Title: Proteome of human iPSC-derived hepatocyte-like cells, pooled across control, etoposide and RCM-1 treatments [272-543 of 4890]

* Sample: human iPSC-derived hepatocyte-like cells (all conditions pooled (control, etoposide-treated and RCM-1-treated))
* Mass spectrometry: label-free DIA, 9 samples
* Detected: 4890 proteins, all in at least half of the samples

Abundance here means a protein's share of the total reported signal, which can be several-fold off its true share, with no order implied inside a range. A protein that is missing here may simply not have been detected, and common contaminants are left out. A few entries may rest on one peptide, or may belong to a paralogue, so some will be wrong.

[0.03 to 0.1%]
symbol,accession,protein
ACAA1,P09110,"3-ketoacyl-CoA thiolase, peroxisomal"
ACAT2,Q9BWD1,"Acetyl-CoA acetyltransferase, cytosolic"
ACLY,P53396,ATP-citrate synthase
ACOT13,Q9NPJ3,Acyl-coenzyme A thioesterase 13
ACTR2,P61160,Actin-related protein 2
ADH5,P11766,Alcohol dehydrogenase class-3
AHCY,P23526,Adenosylhomocysteinase
ALDH18A1,P54886,Delta-1-pyrroline-5-carboxylate synthase
ALDH1A1,P00352,Aldehyde dehydrogenase 1A1
ALDH2,P05091,"Aldehyde dehydrogenase, mitochondrial"
ANP32A,P39687,Acidic leucine-rich nuclear phosphoprotein 32 family member A
ANXA4,P09525,Annexin A4
AP1B1,Q10567,AP-1 complex subunit beta-1
AP2B1,P63010,AP-2 complex subunit beta
AP2M1,Q96CW1,AP-2 complex subunit mu
APOA1,P02647,Apolipoprotein A-I
APOA4,P06727,Apolipoprotein A-IV
ARL8A,Q96BM9,ADP-ribosylation factor-like protein 8A
ARPC2,O15144,Actin-related protein 2/3 complex subunit 2
ARPC3,O15145,Actin-related protein 2/3 complex subunit 3
ASPH,Q12797,Aspartyl/asparaginyl beta-hydroxylase
ATP1B3,P54709,Sodium/potassium-transporting ATPase subunit beta-3
ATP5F1C,P36542,"ATP synthase F(1) complex subunit gamma, mitochondrial"
ATP5IF1,Q9UII2,"ATPase inhibitor, mitochondrial"
ATP5MG,O75964,"ATP synthase F(0) complex subunit g, mitochondrial"
ATP5PB,P24539,"ATP synthase peripheral stalk subunit b, mitochondrial"
ATP5PO,P48047,"ATP synthase peripheral stalk subunit OSCP, mitochondrial"
ATP6V0C,P27449,V-type proton ATPase 16 kDa proteolipid subunit c
BLMH,Q13867,Bleomycin hydrolase
BSG,P35613,Basigin
C1QBP,Q07021,"Complement component 1 Q subcomponent-binding protein, mitochondrial"
CA2,P00918,Carbonic anhydrase 2
CALM1/CALM2/CALM3,P0DP23,Calmodulin-1
CAND1,Q86VP6,Cullin-associated NEDD8-dissociated protein 1
CAP1,Q01518,Adenylyl cyclase-associated protein 1
CAPN2,P17655,Calpain-2 catalytic subunit
CAPZB,P47756,F-actin-capping protein subunit beta
CARHSP1,Q9Y2V2,Calcium-regulated heat-stable protein 1
CCT2,P78371,T-complex protein 1 subunit beta
CCT3,P49368,T-complex protein 1 subunit gamma
CCT4,P50991,T-complex protein 1 subunit delta
CCT5,P48643,T-complex protein 1 subunit epsilon
CCT6A,P40227,T-complex protein 1 subunit zeta
CCT7,Q99832,T-complex protein 1 subunit eta
CCT8,P50990,T-complex protein 1 subunit theta
CD151,P48509,CD151 antigen
CD44,P16070,CD44 antigen
CDC42,P60953,Cell division control protein 42 homolog
CLDN3,O15551,Claudin-3
CLDN6,P56747,Claudin-6
CNDP2,Q96KP4,Cytosolic non-specific dipeptidase
CNN2,Q99439,Calponin-2
CNPY2,Q9Y2B0,Protein canopy homolog 2
COL4A1,P02462,Collagen alpha-1(IV) chain
COL4A2,P08572,Collagen alpha-2(IV) chain
COPA,P53621,Coatomer subunit alpha
COPB1,P53618,Coatomer subunit beta
COPB2,P35606,Coatomer subunit beta'
CORO1C,Q9ULV4,Coronin-1C
COX4I1,P13073,"Cytochrome c oxidase subunit 4 isoform 1, mitochondrial"
COX6C,P09669,Cytochrome c oxidase subunit 6C
CPVL,Q9H3G5,Probable serine carboxypeptidase CPVL
CS,O75390,"Citrate synthase, mitochondrial"
CTNNA1,P35221,Catenin alpha-1
CTNND1,O60716,Catenin delta-1
CTSA,P10619,Lysosomal protective protein
CYB5A,P00167,Cytochrome b5
CYB5B,O43169,Cytochrome b5 type B
DCXR,Q7Z4W1,L-xylulose reductase
DDX39B,Q13838,Spliceosome RNA helicase DDX39B
DDX5,P17844,Probable ATP-dependent RNA helicase DDX5
DHRS7,Q9Y394,Dehydrogenase/reductase SDR family member 7
DLST,P36957,"Dihydrolipoyllysine-residue succinyltransferase component of 2-oxoglutarate dehydrogenase complex, mitochondrial"
DNAJB11,Q9UBS4,DnaJ homolog subfamily B member 11
DPP7,Q9UHL4,Dipeptidyl peptidase 2
DPYSL2,Q16555,Dihydropyrimidinase-related protein 2
DSP,P15924,Desmoplakin
EBP,Q15125,"3-beta-hydroxysteroid-Delta(8),Delta(7)-isomerase"
ECH1,Q13011,"Delta(3,5)-Delta(2,4)-dienoyl-CoA isomerase, mitochondrial"
ECHS1,P30084,"Enoyl-CoA hydratase, mitochondrial"
EEF1D,P29692,Elongation factor 1-delta
EIF4A3,P38919,Eukaryotic initiation factor 4A-III
EPCAM,P16422,Epithelial cell adhesion molecule
ERO1A,Q96HE7,ERO1-like protein alpha
ERP44,Q9BS26,Endoplasmic reticulum resident protein 44
ETFA,P13804,"Electron transfer flavoprotein subunit alpha, mitochondrial"
ETFB,P38117,Electron transfer flavoprotein subunit beta
F11R,Q9Y624,Junctional adhesion molecule A
FABP5,Q01469,Fatty acid-binding protein 5
FAM162A,Q96A26,Protein FAM162A
FASN,P49327,Fatty acid synthase
FAU,P62861,Ubiquitin-like FUBI-ribosomal protein eS30 fusion protein
FBL,P22087,rRNA 2'-O-methyltransferase fibrillarin
FBXO2,Q9UK22,F-box only protein 2
FDPS,P14324,Farnesyl pyrophosphate synthase
FGA,P02671,Fibrinogen alpha chain
FKBP10,Q96AY3,Peptidyl-prolyl cis-trans isomerase FKBP10
FKBP11,Q9NYL4,Peptidyl-prolyl cis-trans isomerase FKBP11
FLNC,Q14315,Filamin-C
FLOT2,Q14254,Flotillin-2
FSCN1,Q16658,Fascin
FUS,P35637,RNA-binding protein FUS
GFPT1,Q06210,Glutamine--fructose-6-phosphate aminotransferase [isomerizing] 1
GGT1,P19440,Glutathione hydrolase 1 proenzyme
GNAI2,P04899,Guanine nucleotide-binding protein G(i) subunit alpha-2
GNB3,P16520,Guanine nucleotide-binding protein G(I)/G(S)/G(T) subunit beta-3
GOT2,P00505,"Aspartate aminotransferase, mitochondrial"
GPI,P06744,Glucose-6-phosphate isomerase
GSN,P06396,Gelsolin
GSTK1,Q9Y2Q3,Glutathione S-transferase kappa 1
GSTO1,P78417,Glutathione S-transferase omega-1
HACD3,Q9P035,Very-long-chain (3R)-3-hydroxyacyl-CoA dehydratase 3
HADHA,P40939,"Trifunctional enzyme subunit alpha, mitochondrial"
HAS1,Q92839,Hyaluronan synthase 1
HBZ,P02008,Hemoglobin subunit zeta
HDGF,P51858,Hepatoma-derived growth factor
HEXA,P06865,Beta-hexosaminidase subunit alpha
HINT1,P49773,Adenosine 5'-monophosphoramidase HINT1
HK1,P19367,Hexokinase-1
HMGB1,P09429,High mobility group protein B1
HMGCS1,Q01581,"Hydroxymethylglutaryl-CoA synthase, cytoplasmic"
HNRNPDL,O14979,Heterogeneous nuclear ribonucleoprotein D-like
HNRNPH1,P31943,Heterogeneous nuclear ribonucleoprotein H
HNRNPL,P14866,Heterogeneous nuclear ribonucleoprotein L
HNRNPM,P52272,Heterogeneous nuclear ribonucleoprotein M
HNRNPR,O43390,Heterogeneous nuclear ribonucleoprotein R
HSD17B11,Q8NBQ5,Estradiol 17-beta-dehydrogenase 11
HSPA4,P34932,Heat shock 70 kDa protein 4
HSPA6,P17066,Heat shock 70 kDa protein 6
IKBIP,Q70UQ0,Inhibitor of nuclear factor kappa-B kinase-interacting protein
ILF2,Q12905,Interleukin enhancer-binding factor 2
IMPDH2,P12268,Inosine-5'-monophosphate dehydrogenase 2
IQCC,Q4KMZ1,IQ domain-containing protein C
IQGAP1,P46940,Ras GTPase-activating-like protein IQGAP1
ITGB1,P05556,Integrin beta-1
JUP,P14923,Junction plakoglobin
KHDRBS1,Q07666,"KH domain-containing, RNA-binding, signal transduction-associated protein 1"
KPNB1,Q14974,Importin subunit beta-1
LAMC1,P11047,Laminin subunit gamma-1
LGALS1,P09382,Galectin-1
LGALS3BP,Q08380,Galectin-3-binding protein
LIPA,P38571,Lysosomal acid lipase/cholesteryl ester hydrolase
LMAN1,P49257,Protein ERGIC-53
LMAN2,Q12907,Vesicular integral-membrane protein VIP36
LRRC59,Q96AG4,Leucine-rich repeat-containing protein 59
MANBA,O00462,Beta-mannosidase
MAP1B,P46821,Microtubule-associated protein 1B
MEST,Q5EB52,Mesoderm-specific transcript homolog protein
MFGE8,Q08431,Lactadherin
MGST3,O14880,"Glutathione S-transferase 3, mitochondrial"
MSN,P26038,Moesin
MT-CO2,P00403,Cytochrome c oxidase subunit 2
MTTP,P55157,Microsomal triglyceride transfer protein large subunit
MVD,P53602,Diphosphomevalonate decarboxylase
MYDGF,Q969H8,Myeloid-derived growth factor
MYO1C,O00159,Unconventional myosin-Ic
NAP1L1,P55209,Nucleosome assembly protein 1-like 1
NAP1L4,Q99733,Nucleosome assembly protein 1-like 4
NARS1,O43776,"Asparagine--tRNA ligase, cytoplasmic"
NHERF1,O14745,Na(+)/H(+) exchange regulatory cofactor NHE-RF1
NIPSNAP1,Q9BPW8,Protein NipSnap homolog 1
NONO,Q15233,Non-POU domain-containing octamer-binding protein
NUTF2,P61970,Nuclear transport factor 2
P4HA2,O15460,Prolyl 4-hydroxylase subunit alpha-2
PARK7,Q99497,Parkinson disease protein 7
PCBP1,Q15365,Poly(rC)-binding protein 1
PCBP2,Q15366,Poly(rC)-binding protein 2
PDIA5,Q14554,Protein disulfide-isomerase A5
PGRMC1,O00264,Membrane-associated progesterone receptor component 1
PGRMC2,O15173,Membrane-associated progesterone receptor component 2
PHGDH,O43175,D-3-phosphoglycerate dehydrogenase
PI4K2A,Q9BTU6,Phosphatidylinositol 4-kinase type 2-alpha
PLD3,Q8IV08,5'-3' exonuclease PLD3
PLEC,Q15149,Plectin
PLOD2,O00469,"Procollagen-lysine,2-oxoglutarate 5-dioxygenase 2"
POMT2,Q9UKY4,Protein O-mannosyl-transferase 2
PON2,Q15165,Serum paraoxonase/arylesterase 2
PPIC,P45877,Peptidyl-prolyl cis-trans isomerase C
PRXL2A,Q9BRX8,Peroxiredoxin-like 2A
PSMA1,P25786,Proteasome subunit alpha type-1
PSMA3,P25788,Proteasome subunit alpha type-3
PSMA4,P25789,Proteasome subunit alpha type-4
PSMA6,P60900,Proteasome subunit alpha type-6
PSMA7,O14818,Proteasome subunit alpha type-7
PSMB1,P20618,Proteasome subunit beta type-1
PTBP1,P26599,Polypyrimidine tract-binding protein 1
PYGB,P11216,"Glycogen phosphorylase, brain form"
PYGL,P06737,"Glycogen phosphorylase, liver form"
RAB13,P51153,Ras-related protein Rab-13
RAB2A,P61019,Ras-related protein Rab-2A
RAB5A,P20339,Ras-related protein Rab-5A
RAB8A,P61006,Ras-related protein Rab-8A
RACK1,P63244,Small ribosomal subunit protein RACK1
RALB,P11234,Ras-related protein Ral-B
REEP6,Q96HR9,Receptor expression-enhancing protein 6
RPL17,P18621,Large ribosomal subunit protein uL22
RPL19,P84098,Large ribosomal subunit protein eL19
RPL23,P62829,Large ribosomal subunit protein uL14
RPL23A,P62750,Large ribosomal subunit protein uL23
RPL26,P61254,Large ribosomal subunit protein uL24
RPL32,P62910,Large ribosomal subunit protein eL32
RPL34,P49207,Large ribosomal subunit protein eL34
RPL35A,P18077,Large ribosomal subunit protein eL33
RPL36,Q9Y3U8,Large ribosomal subunit protein eL36
RPL39/RPL39P5,P62891,Large ribosomal subunit protein eL39
RPL5,P46777,Large ribosomal subunit protein uL18
RPL7,P18124,Large ribosomal subunit protein uL30
RPLP1,P05386,Large ribosomal subunit protein P1
RPN2,P04844,Dolichyl-diphosphooligosaccharide--protein glycosyltransferase subunit 2
RPS10,P46783,Small ribosomal subunit protein eS10
RPS17,P08708,Small ribosomal subunit protein eS17
RPS19,P39019,Small ribosomal subunit protein eS19
RPS23,P62266,Small ribosomal subunit protein uS12
RPS24,P62847,Small ribosomal subunit protein eS24
RPS28,P62857,Small ribosomal subunit protein eS28
RPS29,P62273,Small ribosomal subunit protein uS14
RPS5,P46782,Small ribosomal subunit protein uS7
RPSA,P08865,Small ribosomal subunit protein uS2
RTN3,O95197,Reticulon-3
S100A11,P31949,Protein S100-A11
S100A13,Q99584,Protein S100-A13
SAR1B,Q9Y6B6,Small COPII coat GTPase SAR1B
SCARB2,Q14108,Lysosome membrane protein 2
SEC11A,P67812,Signal peptidase complex catalytic subunit SEC11A
SEC61A1,P61619,Protein transport protein Sec61 subunit alpha isoform 1
SEPTIN2,Q15019,Septin-2
SEPTIN7,Q16181,Septin-7
SEPTIN8,Q92599,Septin-8
SEPTIN9,Q9UHD8,Septin-9
SERPINA1,P01009,Alpha-1-antitrypsin
SERPINB9,P50453,Serpin B9
SF3B3,Q15393,Splicing factor 3B subunit 3
SFPQ,P23246,"Splicing factor, proline- and glutamine-rich"
SHMT2,P34897,"Serine hydroxymethyltransferase, mitochondrial"
SLC25A24,Q6NUK1,Mitochondrial adenyl nucleotide antiporter SLC25A24
SLC25A5,P05141,ADP/ATP translocase 2
SND1,Q7KZF4,Staphylococcal nuclease domain-containing protein 1
SNRPD3,P62318,Small nuclear ribonucleoprotein Sm D3
SNRPE,P62304,Small nuclear ribonucleoprotein E
SQOR,Q9Y6N5,"Sulfide:quinone oxidoreductase, mitochondrial"
SRSF2,Q01130,Serine/arginine-rich splicing factor 2
SRSF4,Q08170,Serine/arginine-rich splicing factor 4
SSR4,P51571,Translocon-associated protein subunit delta
ST13P4,Q8IZP2,Putative protein FAM10A4
ST13P5,Q8NFI4,Putative protein FAM10A5
STT3A,P46977,Dolichyl-diphosphooligosaccharide--protein glycosyltransferase subunit STT3A
SYPL1,Q16563,Synaptophysin-like protein 1
TECR,Q9NZ01,Very-long-chain enoyl-CoA reductase
TF,P02787,Serotransferrin
TFG,Q92734,Protein TFG
TGM2,P21980,Protein-glutamine gamma-glutamyltransferase 2
TLN1,Q9Y490,Talin-1
TMED2,Q15363,Transmembrane emp24 domain-containing protein 2
TMED7,Q9Y3B3,Transmembrane emp24 domain-containing protein 7
TMEM97,Q5BJF2,Sigma intracellular receptor 2
TRAM1,Q15629,Translocating chain-associated membrane protein 1
TUBA3E,Q6PEY2,Tubulin alpha-3E chain
TUBB1,Q9H4B7,Tubulin beta-1 chain
TUBB2B,Q9BVA1,Tubulin beta-2B chain
TUFM,P49411,"Elongation factor Tu, mitochondrial"
TXN,P10599,Thioredoxin
TXNDC12,O95881,Thioredoxin domain-containing protein 12
TXNDC5,Q8NBS9,Thioredoxin domain-containing protein 5
UBE2N,P61088,Ubiquitin-conjugating enzyme E2 N
UGDH,O60701,UDP-glucose 6-dehydrogenase
VCL,P18206,Vinculin
VDAC3,Q9Y277,Non-selective voltage-gated ion channel VDAC3
WDR1,O75083,WD repeat-containing protein 1
XRCC5,P13010,X-ray repair cross-complementing protein 5
XRCC6,P12956,X-ray repair cross-complementing protein 6
YWHAB,P31946,14-3-3 protein beta/alpha
YWHAG,P61981,14-3-3 protein gamma